**Oryza sativa Malic enzyme (Os05g0186300)**

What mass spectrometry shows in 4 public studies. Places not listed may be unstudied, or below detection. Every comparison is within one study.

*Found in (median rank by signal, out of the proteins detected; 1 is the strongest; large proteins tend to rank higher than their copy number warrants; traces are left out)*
• leaf — rank 2200 of 7800 (3 studies, 410 to 3600)
• seedling — rank 2200 of 4200 (1 study)
• seed — rank 4100 of 6000 (1 study)

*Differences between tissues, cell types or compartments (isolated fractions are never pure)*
• Oryza sativa | seed vs leaf | 3× lower (n=3)